PF3D7_1016200 Rab3 GTPase-activating protein non-catalytic subunit, putative in Plasmodium falciparum

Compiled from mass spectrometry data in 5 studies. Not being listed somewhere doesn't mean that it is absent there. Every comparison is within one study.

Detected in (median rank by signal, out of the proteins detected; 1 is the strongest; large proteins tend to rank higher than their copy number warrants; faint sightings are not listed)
cultured cells: #1700 of 3800 (2 studies, 1600 to 1800)
asexual blood stage (Plasmodium falciparum with Homo sapiens): #2800 of 5900 (1 study)
gametocytes: #2500 of 4300 (1 study)

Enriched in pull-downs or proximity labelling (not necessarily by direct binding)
rapalog vs no rapalog (N-terminal miniTurbo), in streptavidin pull-downs from asynchronous blood-stage Plasmodium falciparum parasites with endogenously tagged AP4 mu subunit and N-terminally fused miniTurbo: 2.2-fold (n=2)
PfSAMS-GFP-BirA pull-down vs wild-type NF54 control pull-down, in streptavidin pull-downs from schizont-stage Plasmodium falciparum NF54 parasites cultured in human erythrocytes: quantified only in PfSAMS BioID (n=3)